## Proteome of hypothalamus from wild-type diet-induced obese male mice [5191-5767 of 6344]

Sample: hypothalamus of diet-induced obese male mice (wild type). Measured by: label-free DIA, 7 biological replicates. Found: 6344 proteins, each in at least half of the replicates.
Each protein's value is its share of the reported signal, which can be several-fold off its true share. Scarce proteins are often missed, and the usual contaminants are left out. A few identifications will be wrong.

rank,symbol,share (ppm),seen in
5191,Egln1,8.6,6/7
5192,Rrp12,8.6,7/7
5193,Tmed3,8.6,6/7
5194,Dcc,8.5,6/7
5195,Pdcd2,8.5,6/7
5196,Zswim8,8.5,7/7
5197,Mief1,8.5,6/7
5198,Kcnb1,8.5,7/7
5199,Gbp6,8.5,7/7
5200,Scap,8.5,6/7
5201,Ppcdc,8.4,7/7
5202,Dcaf1,8.4,7/7
5203,2700097O09Rik,8.4,7/7
5204,Stk10,8.4,7/7
5205,Wdr12,8.4,7/7
5206,Sun2,8.4,7/7
5207,Fbxo7,8.4,6/7
5208,Mettl13,8.4,7/7
5209,Fkbp9,8.4,6/7
5210,C9orf72,8.4,7/7
5211,Mtr,8.4,7/7
5212,Dusp23,8.4,6/7
5213,Nup54,8.4,7/7
5214,Nvl,8.4,7/7
5215,Aig1,8.4,4/7
5216,Limd1,8.4,7/7
5217,Map3k5,8.4,7/7
5218,Setd1a,8.4,7/7
5219,Hspa14,8.4,6/7
5220,Mid1ip1,8.3,7/7
5221,Abraxas2,8.3,7/7
5222,Tyw1,8.3,7/7
5223,Acap3,8.3,6/7
5224,Garnl3,8.3,7/7
5225,Chd3,8.3,4/7
5226,Als2,8.3,7/7
5227,Nyap1,8.3,7/7
5228,Ascc2,8.3,6/7
5229,Itfg2,8.3,7/7
5230,Nsun6,8.3,7/7
5231,Seh1l,8.3,6/7
5232,Pus1,8.3,7/7
5233,Polr2i,8.3,6/7
5234,Lipe,8.2,7/7
5235,Creg2,8.2,7/7
5236,Fat1,8.2,6/7
5237,Bex2,8.2,7/7
5238,Mast4,8.2,7/7
5239,Lonp2,8.2,6/7
5240,Luc7l3,8.2,4/7
5241,Tlk2/Tlk1,8.2,7/7
5242,Usp13,8.2,7/7
5243,Sorl1,8.2,7/7
5244,Mrpl3,8.2,7/7
5245,Unc13c,8.2,7/7
5246,Sbf2,8.2,7/7
5247,Des,8.2,7/7
5248,Znf148,8.1,6/7
5249,Ldb3,8.1,6/7
5250,Ajap1,8.1,6/7
5251,Stk16,8.1,7/7
5252,Specc1l,8.1,7/7
5253,Ppip5k2,8.1,7/7
5254,Aifm2,8.1,7/7
5255,Polr3e,8.1,6/7
5256,Ophn1,8,7/7
5257,Ptcd3,8,7/7
5258,Sepsecs,8,6/7
5259,Myh1,8,6/7
5260,5730455P16Rik,8,6/7
5261,Zkscan16,8,7/7
5262,Map2k3,8,7/7
5263,Lynx1,8,6/7
5264,Ttc38,8,7/7
5265,Tnfrsf21,8,7/7
5266,Ada,8,7/7
5267,Pcbp4,8,6/7
5268,Rapgef1,8,7/7
5269,Ube2g2,7.9,6/7
5270,Triap1,7.9,7/7
5271,C7,7.9,5/7
5272,Zmiz1,7.9,4/7
5273,Trappc2l,7.9,4/7
5274,Champ1,7.9,7/7
5275,Map3k12,7.9,7/7
5276,Ugdh,7.9,7/7
5277,Ascc1,7.9,6/7
5278,Mgat1,7.9,7/7
5279,Washc1,7.9,7/7
5280,Ptpn3,7.9,7/7
5281,Ttbk1,7.9,7/7
5282,Ptprf,7.9,7/7
5283,Ubap2l,7.8,7/7
5284,Hcn3,7.8,6/7
5285,Smpdl3a,7.8,7/7
5286,Ythdf2,7.8,7/7
5287,Ivns1abp,7.8,6/7
5288,Hdac3,7.8,7/7
5289,Gnpnat1,7.8,7/7
5290,Pex16,7.8,7/7
5291,Hddc3,7.8,7/7
5292,Tor3a,7.8,6/7
5293,Mrpl22,7.8,7/7
5294,Prrc2b,7.8,7/7
5295,Crocc2,7.8,7/7
5296,Clec16a,7.8,7/7
5297,Zfyve27,7.8,6/7
5298,Mybpc2,7.8,7/7
5299,Arsk,7.8,6/7
5300,Lgals3,7.8,7/7
5301,Noc2l,7.8,6/7
5302,Magee1,7.7,6/7
5303,Scamp2,7.7,7/7
5304,Smim12,7.7,6/7
5305,Ptp4a2,7.7,7/7
5306,Gtpbp4,7.7,7/7
5307,Lmo7,7.7,7/7
5308,Gm4952,7.7,5/7
5309,Adcy3,7.7,7/7
5310,Galns,7.7,7/7
5311,Slc30a10,7.7,4/7
5312,Rtkn,7.7,6/7
5313,Casp3,7.7,6/7
5314,Nup107,7.7,7/7
5315,Lrrc20,7.7,5/7
5316,Xrcc6,7.7,7/7
5317,Ccdc127,7.7,7/7
5318,Echdc2,7.7,6/7
5319,Nav1,7.7,7/7
5320,Tcirg1,7.7,6/7
5321,Smarca4,7.7,7/7
5322,Myrip,7.7,6/7
5323,Ppp4r2,7.7,7/7
5324,Mapk14,7.7,5/7
5325,Trip11,7.7,7/7
5326,Stx2,7.6,7/7
5327,Cacul1,7.6,6/7
5328,Znf598,7.6,7/7
5329,Abca2,7.6,7/7
5330,Sec24d,7.6,6/7
5331,Cog1,7.6,7/7
5332,Mtmr14,7.6,6/7
5333,Rarres2,7.6,5/7
5334,Cpn2,7.6,6/7
5335,B4galnt1,7.6,7/7
5336,Ldah,7.6,7/7
5337,Zbtb11,7.6,7/7
5338,Atrx,7.6,4/7
5339,Map4k5,7.6,4/7
5340,Cpq,7.6,7/7
5341,Ythdc2,7.6,7/7
5342,Slc1a1,7.6,7/7
5343,Eif2a,7.5,7/7
5344,Ldlr,7.5,6/7
5345,Ttyh3,7.5,7/7
5346,Plcd4,7.5,7/7
5347,Ankhd1,7.5,6/7
5348,Rdh10,7.5,6/7
5349,Commd8,7.5,7/7
5350,Eif4ebp2,7.5,6/7
5351,Aass,7.5,7/7
5352,Afg1l,7.5,7/7
5353,Pde12,7.5,7/7
5354,Pip5k1a,7.5,7/7
5355,Kcnab1,7.5,7/7
5356,Creg1,7.5,7/7
5357,Tmco1,7.5,7/7
5358,Upf3b,7.5,6/7
5359,Adam11,7.5,7/7
5360,Tmem175,7.5,6/7
5361,Crh,7.5,5/7
5362,C5,7.5,7/7
5363,Mrpl43,7.5,7/7
5364,Ubr2,7.4,7/7
5365,Selenop,7.4,7/7
5366,Trmt2a,7.4,6/7
5367,Arhgap12,7.4,7/7
5368,Syt10,7.4,6/7
5369,Pde1c,7.4,7/7
5370,Dapk1,7.4,7/7
5371,Hmg20a,7.4,7/7
5372,Glmn,7.4,7/7
5373,Ccdc50,7.4,7/7
5374,Aoc3,7.4,6/7
5375,Plod3,7.4,6/7
5376,Meak7,7.4,5/7
5377,Usp46,7.4,7/7
5378,Tmem120a,7.4,7/7
5379,Akap6,7.4,7/7
5380,Lyst,7.3,7/7
5381,Ttc33,7.3,6/7
5382,Ptprt,7.3,7/7
5383,Trmt5,7.3,7/7
5384,Engase,7.3,6/7
5385,Gga2,7.3,7/7
5386,Cd1d1,7.3,6/7
5387,Adgrl2,7.3,6/7
5388,Brd4,7.3,6/7
5389,Samd4a,7.3,7/7
5390,Dcaf8,7.3,7/7
5391,Nat10,7.3,6/7
5392,Pphln1,7.2,7/7
5393,Pggt1b,7.2,6/7
5394,Mrpl30,7.2,7/7
5395,Rela,7.2,7/7
5396,Maz,7.2,7/7
5397,Naa30,7.2,6/7
5398,Acox2,7.2,5/7
5399,Dock5,7.2,6/7
5400,Acy3,7.2,6/7
5401,Rims3,7.2,4/7
5402,Stk3,7.2,7/7
5403,Tiam1,7.1,7/7
5404,Cfdp1,7.1,4/7
5405,Srsf9,7.1,7/7
5406,Mfn1,7.1,7/7
5407,Rhag,7.1,7/7
5408,Ranbp9,7.1,7/7
5409,Nfia,7.1,7/7
5410,Ddx23,7.1,7/7
5411,Ccdc97,7.1,7/7
5412,Zfyve19,7.1,7/7
5413,Nop16,7.1,4/7
5414,Creld2,7.1,7/7
5415,Dync2h1,7.1,7/7
5416,Rtf1,7.1,7/7
5417,Taok3,7.1,7/7
5418,Max,7.1,7/7
5419,Tbl3,7.1,6/7
5420,Sipa1l3,7.1,7/7
5421,Taf4,7.1,5/7
5422,Orm1,7.1,7/7
5423,B3gat3,7,4/7
5424,Serping1,7,7/7
5425,Dhrs13,7,6/7
5426,Arl15,7,4/7
5427,Ttll7,7,6/7
5428,Tbk1,7,7/7
5429,Ipmk,7,6/7
5430,Rai14,7,6/7
5431,Jak1,7,6/7
5432,Dph1,7,6/7
5433,Dock11,7,7/7
5434,Lrba,7,7/7
5435,Usp11,7,7/7
5436,Rtl1,7,6/7
5437,Tbl1xr1,7,7/7
5438,Eif2b4,7,7/7
5439,Dda1,7,6/7
5440,Snx8,6.9,5/7
5441,Usp29,6.9,7/7
5442,Igkv1-110,6.9,6/7
5443,Trmt61a,6.9,6/7
5444,Sts,6.9,6/7
5445,Klhl9,6.9,6/7
5446,Thoc7,6.9,4/7
5447,Unc5d,6.9,6/7
5448,Gpat3,6.9,7/7
5449,Epg5,6.9,7/7
5450,Scrib,6.9,6/7
5451,Zscan26,6.9,7/7
5452,Stom,6.9,5/7
5453,Anapc7,6.9,6/7
5454,Podxl,6.8,7/7
5455,Med23,6.8,7/7
5456,Colgalt1,6.8,7/7
5457,Gdap2,6.8,6/7
5458,Mbd3,6.8,6/7
5459,Akap1,6.8,7/7
5460,Itgb2,6.8,6/7
5461,Lzts3,6.8,6/7
5462,Pcdh19,6.8,7/7
5463,Elmod1,6.8,7/7
5464,Hykk,6.8,6/7
5465,Kiaa0319l,6.8,7/7
5466,Myo9a,6.8,7/7
5467,Hgsnat,6.8,6/7
5468,Tbc1d5,6.8,7/7
5469,Hp,6.8,4/7
5470,Nfkb1,6.8,6/7
5471,Eif4enif1,6.8,4/7
5472,Rnaset2a/Rnaset2b,6.8,6/7
5473,Tmem9,6.7,7/7
5474,Acsl5,6.7,7/7
5475,Ccdc28a,6.7,7/7
5476,S100a10,6.7,7/7
5477,Tmem161a,6.7,6/7
5478,Dennd6b,6.7,6/7
5479,Gramd1a,6.7,6/7
5480,Dnaaf9,6.7,6/7
5481,Dnajc10,6.7,7/7
5482,Tnrc6b,6.7,7/7
5483,Rxra,6.7,7/7
5484,Prmt3,6.7,7/7
5485,Rpgr,6.6,6/7
5486,Jakmip3,6.6,7/7
5487,Pja2,6.6,4/7
5488,Vav3,6.6,4/7
5489,Akap8,6.6,7/7
5490,Sil1,6.6,6/7
5491,Cnot3,6.6,4/7
5492,Ndufaf6,6.6,4/7
5493,Erg28,6.6,6/7
5494,Lbr,6.6,6/7
5495,Prpf39,6.5,6/7
5496,Snupn,6.5,7/7
5497,Tyro3,6.5,6/7
5498,Ptgs1,6.5,6/7
5499,Sh2d3c,6.5,6/7
5500,Col6a3,6.5,7/7
5501,Acad12,6.5,7/7
5502,Fbln1,6.5,6/7
5503,Ap5s1,6.5,6/7
5504,Ttc5,6.5,7/7
5505,Parn,6.5,7/7
5506,Fars2,6.5,6/7
5507,Mtmr12,6.5,7/7
5508,Dpp4,6.5,5/7
5509,Tep1,6.5,4/7
5510,Hnmt,6.5,7/7
5511,Man2a2,6.5,6/7
5512,Bmp2k,6.4,7/7
5513,Tbck,6.4,7/7
5514,Sirt3,6.4,5/7
5515,Rex1bd,6.4,5/7
5516,Trip10,6.4,5/7
5517,Lyar,6.4,7/7
5518,Lama1,6.4,7/7
5519,Mdn1,6.4,6/7
5520,Pdia5,6.4,7/7
5521,Tmod4,6.4,6/7
5522,Sike1,6.4,6/7
5523,Wapl,6.4,6/7
5524,Prpf31,6.4,4/7
5525,Cavin2,6.4,7/7
5526,Mepce,6.3,6/7
5527,Kcnj6,6.3,7/7
5528,Armcx4,6.3,7/7
5529,Nudt18,6.3,7/7
5530,Fbxo4,6.3,6/7
5531,Med15,6.3,6/7
5532,Acad11,6.3,7/7
5533,Tmem19,6.3,6/7
5534,Amotl1,6.3,7/7
5535,Exosc3,6.3,7/7
5536,Ptpre,6.2,6/7
5537,Slc25a35,6.2,7/7
5538,Becn1,6.2,7/7
5539,Smim29,6.2,7/7
5540,Susd5,6.2,7/7
5541,Ecd,6.2,4/7
5542,Abca1,6.2,6/7
5543,Ptpn12,6.2,7/7
5544,Hk2,6.2,6/7
5545,Fbxo31,6.2,6/7
5546,Eml6,6.2,7/7
5547,Nfx1,6.1,7/7
5548,Ptcd2,6.1,6/7
5549,Fv1,6.1,7/7
5550,Itgb3,6.1,6/7
5551,Arhgap33,6.1,6/7
5552,Tmem178b,6.1,7/7
5553,Ibtk,6.1,7/7
5554,Cnst,6.1,7/7
5555,Sorcs1,6.1,4/7
5556,Aga,6.1,6/7
5557,Mrpl19,6.1,7/7
5558,Plekhg1,6.1,7/7
5559,Trim25,6,7/7
5560,Bin2,6,7/7
5561,St3gal2,6,6/7
5562,Nol6,6,6/7
5563,Sugct,6,7/7
5564,Trrap,6,7/7
5565,Rgma,6,7/7
5566,Kif3c,6,7/7
5567,Stard7,6,6/7
5568,Trim36,6,7/7
5569,Ubp1,6,7/7
5570,Tmem214,6,7/7
5571,Mrpl11,6,6/7
5572,Mcur1,6,6/7
5573,Gcc2,6,7/7
5574,Flrt2,6,7/7
5575,Megf8,6,6/7
5576,Ppt2,6,6/7
5577,Fetub,6,7/7
5578,Atg10,6,6/7
5579,Bgn,6,7/7
5580,Igfbp4,6,7/7
5581,Grm8,6,7/7
5582,Mlip,6,6/7
5583,Commd4,5.9,7/7
5584,Nek6,5.9,4/7
5585,Sbno1,5.9,7/7
5586,Evi5,5.9,7/7
5587,Lsg1,5.9,6/7
5588,Ckmt2,5.9,6/7
5589,Dcaf11,5.9,7/7
5590,Cyp7b1,5.9,7/7
5591,Dvl1,5.9,6/7
5592,Mrps26,5.9,4/7
5593,Gpalpp1,5.9,7/7
5594,Dnaaf5,5.9,6/7
5595,Abca7,5.9,4/7
5596,Abcc9,5.9,6/7
5597,Rbm12b2/Rbm12b1,5.9,4/7
5598,Lrrc49,5.9,7/7
5599,Gpat4,5.9,7/7
5600,Mrps15,5.9,5/7
5601,Mbl1,5.9,7/7
5602,Kcnh7,5.9,7/7
5603,Slc24a2,5.8,7/7
5604,Dkk3,5.8,7/7
5605,Ssh3,5.8,6/7
5606,Slc35f6,5.8,7/7
5607,Tmcc1,5.8,7/7
5608,Prkab1,5.8,4/7
5609,Pm20d1,5.8,7/7
5610,Amot,5.8,7/7
5611,Obscn,5.8,7/7
5612,Abcb6,5.8,6/7
5613,Dmap1,5.8,6/7
5614,B3galnt1,5.8,7/7
5615,Hexim2,5.8,7/7
5616,Fyco1,5.8,7/7
5617,Ctdp1,5.8,7/7
5618,Gria4,5.8,7/7
5619,Dnajb12,5.8,7/7
5620,Tmlhe,5.8,6/7
5621,Sting1,5.8,5/7
5622,Dpm3,5.7,6/7
5623,Rcn3,5.7,6/7
5624,Gbp7,5.7,6/7
5625,Zmym3,5.7,6/7
5626,Palld,5.7,7/7
5627,Sun1,5.7,6/7
5628,Igkv19-93,5.7,5/7
5629,Mvd,5.7,6/7
5630,Dtnb,5.7,6/7
5631,Ctnna3,5.7,4/7
5632,Dis3,5.7,7/7
5633,Mtss1,5.7,6/7
5634,Ap1ar,5.7,6/7
5635,Jchain,5.7,4/7
5636,Tmbim6,5.7,7/7
5637,Tefm,5.7,7/7
5638,Rrm1,5.7,6/7
5639,Rtn2,5.6,7/7
5640,Rasgrf2,5.6,7/7
5641,Sec24a,5.6,6/7
5642,Tgfb1i1,5.6,6/7
5643,Ubxn4,5.6,6/7
5644,Drp2,5.6,6/7
5645,Lpin1,5.6,7/7
5646,Heatr1,5.6,7/7
5647,Lims2,5.6,4/7
5648,Thoc6,5.6,7/7
5649,Slc37a4,5.6,5/7
5650,Bloc1s4,5.6,6/7
5651,Hmgn5,5.6,7/7
5652,Nat2,5.6,6/7
5653,Pag1,5.6,6/7
5654,Rnf112,5.6,6/7
5655,Cacng2,5.5,6/7
5656,Tmem53,5.5,5/7
5657,Slc33a1,5.5,6/7
5658,Card19,5.5,6/7
5659,Nup188,5.5,7/7
5660,Timp3,5.5,6/7
5661,Smyd2,5.5,7/7
5662,Letmd1,5.5,7/7
5663,Dnajb14,5.5,4/7
5664,Tspo,5.5,4/7
5665,Mov10,5.5,6/7
5666,Kctd4,5.5,6/7
5667,Cwf19l1,5.5,6/7
5668,Rasip1,5.5,6/7
5669,Ssh2,5.5,6/7
5670,Syne2,5.4,7/7
5671,Tubgcp4,5.4,4/7
5672,Mtmr3,5.4,7/7
5673,Nufip2,5.4,7/7
5674,Nol11,5.4,6/7
5675,Eef2k,5.4,7/7
5676,Maged1,5.4,7/7
5677,Ppp2r5b,5.4,7/7
5678,Zkscan2,5.4,4/7
5679,Rigi,5.4,7/7
5680,Nos1ap,5.4,6/7
5681,Ighg1,5.4,7/7
5682,Stat2,5.4,7/7
5683,Chd2,5.4,6/7
5684,Fgf13,5.4,7/7
5685,Kdm2a,5.4,6/7
5686,Pelo,5.4,7/7
5687,Trub1,5.4,7/7
5688,Spin1,5.4,6/7
5689,Naprt,5.4,7/7
5690,Exoc6,5.4,7/7
5691,Zdhhc9,5.4,7/7
5692,Dolpp1,5.4,7/7
5693,Itih1,5.4,7/7
5694,Usp35,5.3,7/7
5695,Rcsd1,5.3,7/7
5696,Nwd2,5.3,6/7
5697,Cog4,5.3,7/7
5698,Vezt,5.3,7/7
5699,Brd3,5.3,7/7
5700,Rpa1,5.3,6/7
5701,Pdcd11,5.3,7/7
5702,Cdk9,5.3,6/7
5703,Sox10,5.3,6/7
5704,Rabep2,5.3,7/7
5705,Plin4,5.3,7/7
5706,Dgkh,5.2,7/7
5707,Kirrel3,5.2,4/7
5708,Mrtfa,5.2,6/7
5709,P4ha1,5.2,4/7
5710,Lyn,5.2,7/7
5711,Akap5,5.2,7/7
5712,Eif4e3,5.2,6/7
5713,Osbpl3,5.2,7/7
5714,Ttbk2,5.2,7/7
5715,Rras,5.2,7/7
5716,Pnpla7,5.2,7/7
5717,Tmem62,5.2,7/7
5718,Uba7,5.2,6/7
5719,Cand2,5.2,7/7
5720,Pop7,5.2,6/7
5721,Col15a1,5.2,7/7
5722,Dpyd,5.2,6/7
5723,Vps13b,5.1,6/7
5724,Fam8a1,5.1,6/7
5725,Pter,5.1,7/7
5726,Plod1,5.1,7/7
5727,Sap130,5.1,6/7
5728,Creb1,5.1,4/7
5729,Cog5,5.1,7/7
5730,Cd5l,5,7/7
5731,Phykpl,5,7/7
5732,Tmod1,5,7/7
5733,Erich5,5,7/7
5734,Rrp9,5,4/7
5735,Tafazzin,5,7/7
5736,Ptgis,5,5/7
5737,Znf638,5,4/7
5738,Derl2,5,5/7
5739,Fuca1,5,6/7
5740,Serpind1,5,5/7
5741,Ptbp3,5,7/7
5742,Msrb3,5,6/7
5743,Ddx51,5,6/7
5744,Cobl,5,7/7
5745,Ptpn6,5,7/7
5746,Man2b1,5,7/7
5747,Heatr5a,4.9,5/7
5748,Speg,4.9,6/7
5749,Ankrd44,4.9,6/7
5750,Dcp1a,4.9,7/7
5751,Sp1,4.9,6/7
5752,Tradd,4.9,4/7
5753,Trim33,4.9,7/7
5754,Dock6,4.9,6/7
5755,Stambpl1,4.9,6/7
5756,Mrps11,4.9,7/7
5757,Mib2,4.9,6/7
5758,F13a1,4.9,7/7
5759,Pex6,4.9,6/7
5760,Nop10,4.9,7/7
5761,Sgsh,4.9,4/7
5762,Cplx3,4.9,5/7
5763,Shpk,4.9,6/7
5764,Virma,4.9,6/7
5765,Znfx1,4.9,7/7
5766,Acot8,4.8,6/7
5767,Pdp2,4.8,7/7